N-Acetyl-5-aminosalicylic acid

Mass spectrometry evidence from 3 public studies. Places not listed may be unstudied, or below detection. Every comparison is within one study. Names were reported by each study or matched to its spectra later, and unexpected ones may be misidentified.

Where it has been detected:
blood plasma (Homo sapiens): 2 studies
feces (Homo sapiens): 1 study
feces (microbial community with Homo sapiens): 1 study

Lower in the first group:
human feces; colorectal adenoma vs healthy controls: 2.7x (n=30)